Title: Samsn1, SAM domain-containing protein SAMSN-1 in Mus musculus

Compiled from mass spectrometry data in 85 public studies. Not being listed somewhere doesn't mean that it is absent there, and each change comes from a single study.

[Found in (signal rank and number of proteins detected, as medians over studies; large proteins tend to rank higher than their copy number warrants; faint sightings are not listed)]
* Hoxb8 progenitor cells [#440 of 4800 (1 study)]
* activated B cells [#690 of 7800 (2 studies, 610 to 780)]
* mast cells [#640 of 6600 (1 study)]
* blood myeloid cells [#640 of 6000 (1 study)]
* Hoxb8-FL cells [#440 of 2600 (1 study)]
* Ba/F3 cells [#750 of 4900 (3 studies, 600 to 1400)]
* hematopoietic progenitor cells [#950 of 6600 (1 study)]
* Hoxb8-derived neutrophils [#790 of 3900 (1 study)]
* fetal liver HSPCs [#820 of 3800 (1 study)]
* blood progenitor cells [#1700 of 8300 (1 study)]
* AML cells [#1500 of 5600 (1 study)]
* blood basophils [#1200 of 3700 (1 study)]
* bone marrow-derived dendritic cells [#1200 of 3200 (1 study)]
* bone marrow inflammatory monocytes [#1700 of 6700 (1 study)]
* T cells [#1800 of 7400 (1 study)]
* peritoneal macrophages [#1900 of 6800 (1 study)]
* lung neutrophils [#1500 of 4000 (2 studies, 600 to 2300)]
* lymph node T cells [#2000 of 7000 (1 study)]
* Th2 cells [#2100 of 7200 (2 studies, 2000 to 2200)]
* bone marrow neutrophils [#1600 of 4000 (3 studies, 1300 to 1800)]
* synovial fluid cells [#1400 of 3100 (1 study)]
* peritoneal mast cells [#1700 of 4700 (1 study)]
* femur [#2100 of 6200 (1 study)]
* forearm bone [#2200 of 6400 (1 study)]
* CD8+ T cells [#2300 of 6800 (6 studies, 1700 to 2900)]
* pelvis [#2200 of 6100 (1 study)]
* preMegE bone marrow progenitors [#1900 of 4200 (1 study)]
* reticulocytes [#1500 of 2500 (1 study)]
* activated T cells [#1400 of 2300 (1 study)]
* preCFU-E bone marrow progenitors [#2000 of 4400 (1 study)]
* activated CD4+ T cells [#2100 of 4400 (1 study)]
* Th17 cells [#2400 of 6000 (1 study)]
* peritoneal exudate cells [#2200 of 4700 (1 study)]
* γδT17 cells [#2500 of 6100 (1 study)]
* lineage-negative bone marrow cells [#2100 of 4000 (1 study)]
* cytotoxic T cells [#2700 of 6600 (5 studies, 2600 to 3900)]
* bone marrow monocytes [#2200 of 4100 (1 study)]
* pre-B cells [#1900 of 3100 (1 study)]
* RAW264.7 cells [#1800 of 2800 (1 study)]
* activated splenocytes [#2600 of 5000 (1 study)]
* alveolar macrophages [#2300 of 4000 (1 study)]
* kidney glomerulus [#3500 of 8800 (1 study)]
* T-cell blasts [#2400 of 4100 (1 study)]
* calvaria [#2600 of 4600 (1 study)]
* BMA3.1A7 cells [#2900 of 5500 (1 study)]
* natural killer cells [#2700 of 4600 (2 studies)]
* CD4+ T cells [#3200 of 6100 (3 studies, 2300 to 3800)]
* immortalized bone marrow-derived macrophages [#2800 of 4800 (2 studies, 2500 to 3100)]
* induced regulatory T cells [#2600 of 3800 (1 study)]
* B cells [#3700 of 7200 (2 studies, 2900 to 4500)]
* cultured microglia [#3800 of 7000 (1 study)]
* spleen [#4400 of 8300 (5 studies, 3300 to 5200)]
* spinal cord macrophages [#4500 of 8400 (1 study)]
* BV-2 cells [#4200 of 7100 (2 studies, 3800 to 4600)]
* microglia [#3900 of 6100 (4 studies, 3200 to 4400)]
* bone marrow-derived macrophages [#4500 of 7800 (1 study)]
* IMG microglial cells [#5200 of 8100 (1 study)]

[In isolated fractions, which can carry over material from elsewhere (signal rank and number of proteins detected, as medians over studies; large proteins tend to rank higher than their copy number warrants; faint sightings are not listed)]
* bone marrow, cytoplasm [#1400 of 7300 (1 study)]
* bone marrow, membranes [#1800 of 8900 (1 study)]
* bone marrow neutrophils, neutrophil extracellular traps (Mus musculus with SFTS virus) [#1300 of 4200 (1 study)]

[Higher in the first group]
* LPS + IL-4 stimulation vs naive — primary B cells from mouse lymph nodes, activated in culture — 170× (n=3)
* activated vs naive — primary B cells from mouse lymph nodes — 55× (n=3)
* LPS and IL-4 (24 h) vs naive — CD19+ B cells sorted from lymph nodes of adult C57BL/6 mice — 25× (n=3)
* anti-CD40 (40 h) vs naive — B cells purified from lymph nodes of adult C57BL/6 mice — 4.3× (n=3)
* anti-CD40 + IL-4 (40 h) vs naive — B cells purified from lymph nodes of adult C57BL/6 mice — 30× (n=3)
* anti-IgM (40 h) vs naive — B cells purified from lymph nodes of adult C57BL/6 mice — 7.1× (n=3)
* anti-IgM + anti-CD40 (40 h) vs naive — B cells purified from lymph nodes of adult C57BL/6 mice — 10× (n=3); this study has 2 more such comparisons
* LPS (10 ng/ml, 24 h) vs untreated — bone marrow-derived macrophages differentiated in vitro with M-CSF from C57BL/6J mice — 4.2× (n=4)
* CD3/CD28 activation for 48 h vs non-stimulated, empty vector — primary CD4+ T cells from mice transduced with an empty vector — 1.8× (n=4)
* CD3/CD28 stimulation for 48 h vs not stimulated, Foxk1 knockout — CD8+ T cells from wild-type mice — 3.5× (n=4)
* LPS (24 h) vs untreated, in wild type cells — immortalized adult-derived mouse microglial (IMG) cells — 2.1× (n=3)
* interleukin-4 (24 h) vs untreated, in Kdm5b knockout cells — immortalized adult-derived mouse microglial (IMG) cells — 1.7× (n=3)
* LPS (24 h) vs untreated, in Kdm5b knockout cells — immortalized adult-derived mouse microglial (IMG) cells — 2.2× (n=3)
* extracellular Kdo2-lipid A (1 ng/mL, 24 h) vs untreated — immortalized bone-marrow-derived macrophages from mice — 2.5× (n=3)
* IL-4 vs untreated — cultured primary mouse mast cells — 1.8× (n=4)
* IgE and IL-4 vs untreated — cultured primary mouse mast cells — 1.7× (n=4)
* IL-4 and IL-33 vs untreated — cultured primary mouse mast cells — 1.7× (n=4)
* IgE, IL-4 and IL-33 vs untreated — cultured primary mouse mast cells — 1.6× (n=4)
* APP NL-G-F knock-in vs wild type, 12 months old — CD11b-positive microglia isolated from cerebrum of mice — 1.7× (n=3)
* CpG vs mock — MutuDC dendritic cell line from mouse — 21× (n=3)
* bafilomycin A1 vs mock — MutuDC dendritic cell line from mouse — 2.7× (n=3)
* IFN-γ and LPS (24 h) vs untreated — mouse RAW264.7 macrophage cell line — 10× (n=3, technical repeats)
* IL-4 (48 h) vs untreated — mouse RAW264.7 macrophage cell line — 15× (n=3, technical repeats)
* LPS vs untreated, in ROSA control knockout cells — RAW264.7-Dox-Cas9 mouse macrophage cells with Cas9 induced by doxycycline — 1.7× (n=3)
* Maea conditional knockout (Vav1-Cre) vs wild type — sorted blood reticulocytes of mice — 1.5× (n=2)

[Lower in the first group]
* Compound 27 Elovl1 inhibitor (7 days) vs vehicle — membrane fraction of bone marrow cells from INR leukemic mice co-cultured with bone marrow endothelial cells — 2.4× (n=3)
* FOXK1 overexpression vs empty vector, both activated with CD3/CD28 for 48 h — primary CD4+ T cells from mice transduced with a Foxk1 vector vs primary CD4+ T cells from mice transduced with an empty vector — 1.7× (n=4)
* day 4 neutrophils vs day 0 progenitors, control cells — neutrophils differentiated from mouse Hoxb8 cells for 4 days vs mouse Hoxb8 cell-derived progenitors, before differentiation — 1.6× (n=3)
* extracellular lipid IVa vs extracellular Kdo2-lipid A (1 ng/mL, 24 h) — immortalized bone-marrow-derived macrophages from mice — 3.1× (n=3)
* anti-THSD7A IgG vs control IgG, in wild-type mice — isolated glomeruli of mice — 1.5× (n=7)

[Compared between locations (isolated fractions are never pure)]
* pDC vs cDC1 — Mus musculus — 2.9× higher (n=4)
* pDC vs cDC2 — Mus musculus — 2.6× higher (n=4)

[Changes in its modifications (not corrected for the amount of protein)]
* S107 phosphorylation (P57725): JAK2 V617F vs wild-type JAK2, both untreated — mouse Ba/F3 pro-B cells expressing JAK2 — 2.2× lower (n=4)
* S107 phosphorylation (P57725): EPO vs untreated, wild-type JAK2 — mouse Ba/F3 pro-B cells expressing JAK2 — 2.1× lower (n=4)
* S107 phosphorylation (P57725): ruxolitinib and EPO vs EPO alone, wild-type JAK2 — mouse Ba/F3 pro-B cells expressing JAK2 — 2.2× higher (n=4)
* S107 phosphorylation (P57725): quizartinib (24 h) vs untreated — mouse Ba/F3 cells expressing FLT3-ITD with the insertion in the juxtamembrane domain — 2.8× higher (n=4)
* S21 phosphorylation (P57725): Ybx1 shRNA knockdown vs non-targeting shRNA — mouse Ba/F3 pro-B cells expressing JAK2 V617F — quantified only in Ybx1 knockdown (n=4)
* S23 phosphorylation (P57725): JAK2 V617F vs wild-type JAK2, both untreated — mouse Ba/F3 pro-B cells expressing JAK2 — 1.6× lower (n=4)
* S23 phosphorylation (P57725): quizartinib (24 h) vs untreated — mouse Ba/F3 cells expressing FLT3-ITD with the insertion in the juxtamembrane domain — 2.1× higher (n=4)
* S23 phosphorylation (P57725): pilocarpine-induced status epilepticus vs mock treatment, both 24 h after, diazepam given to both — hippocampus of adult male C57BL/6N mice — 1.8× higher (n=4)
* S297 and/or S301 phosphorylation (P57725): JAK2 V617F vs wild-type JAK2, both untreated — mouse Ba/F3 pro-B cells expressing JAK2 — 1.8× higher (n=4)
* S297 and/or S301 phosphorylation (P57725): EPO vs untreated, wild-type JAK2 — mouse Ba/F3 pro-B cells expressing JAK2 — 3.1× higher (n=4)
* S297 and/or S301 phosphorylation (P57725): ruxolitinib and EPO vs EPO alone, wild-type JAK2 — mouse Ba/F3 pro-B cells expressing JAK2 — 8× lower (n=4)
* S297 and/or S301 phosphorylation (P57725): MEK inhibitor vs DMSO — mouse Ba/F3 pro-B cells expressing JAK2 V617F — quantified only in DMSO (n=4)
* S328 phosphorylation (P57725): Ybx1 shRNA knockdown vs non-targeting shRNA — mouse Ba/F3 pro-B cells expressing JAK2 V617F — quantified only in Ybx1 knockdown (n=4)
* S346 phosphorylation (P57725): MEK inhibitor vs DMSO — mouse Ba/F3 pro-B cells expressing JAK2 V617F — quantified only in MEK inhibitor (n=4)
* S370 phosphorylation (P57725): quizartinib (24 h) vs untreated — mouse Ba/F3 cells expressing FLT3-ITD with the insertion in the juxtamembrane domain — 2.2× higher (n=4)
* S371 phosphorylation (P57725): JAK2 V617F vs wild-type JAK2, both untreated — mouse Ba/F3 pro-B cells expressing JAK2 — 1.6× lower (n=4)
* S371 phosphorylation (P57725): ruxolitinib and EPO vs EPO alone, wild-type JAK2 — mouse Ba/F3 pro-B cells expressing JAK2 — quantified only in WT EPO (n=4)
* S371 phosphorylation (P57725): quizartinib (24 h) vs untreated — mouse Ba/F3 cells expressing FLT3-ITD with the insertion in the juxtamembrane domain — 2.2× higher (n=4)
* S38 phosphorylation (P57725): EPO vs untreated, wild-type JAK2 — mouse Ba/F3 pro-B cells expressing JAK2 — 2.8× lower (n=4)
* S38 phosphorylation (P57725): ruxolitinib and EPO vs EPO alone, wild-type JAK2 — mouse Ba/F3 pro-B cells expressing JAK2 — 5.4× higher (n=4)
* S41 phosphorylation (P57725): EPO vs untreated, wild-type JAK2 — mouse Ba/F3 pro-B cells expressing JAK2 — 2.2× lower (n=4)
* S41 phosphorylation (P57725): ruxolitinib and EPO vs EPO alone, wild-type JAK2 — mouse Ba/F3 pro-B cells expressing JAK2 — 3.2× higher (n=4)
* S65 phosphorylation (P57725): JAK2 V617F vs wild-type JAK2, both untreated — mouse Ba/F3 pro-B cells expressing JAK2 — 3.4× lower (n=4)
* S65 phosphorylation (P57725): EPO vs untreated, wild-type JAK2 — mouse Ba/F3 pro-B cells expressing JAK2 — 2× lower (n=4)
* S65 phosphorylation (P57725): ruxolitinib and EPO vs EPO alone, wild-type JAK2 — mouse Ba/F3 pro-B cells expressing JAK2 — 1.7× lower (n=4)
* S7 phosphorylation (P57725): pilocarpine-induced status epilepticus vs mock treatment, both 24 h after, diazepam given to both — hippocampus of adult male C57BL/6N mice — 1.8× higher (n=4)
* S97 phosphorylation (P57725): JAK2 V617F vs wild-type JAK2, both untreated — mouse Ba/F3 pro-B cells expressing JAK2 — 2.1× lower (n=4)
* S97 phosphorylation (P57725): EPO vs untreated, wild-type JAK2 — mouse Ba/F3 pro-B cells expressing JAK2 — 1.6× lower (n=4)
* S97 phosphorylation (P57725): ruxolitinib and EPO vs EPO alone, wild-type JAK2 — mouse Ba/F3 pro-B cells expressing JAK2 — 1.7× higher (n=4)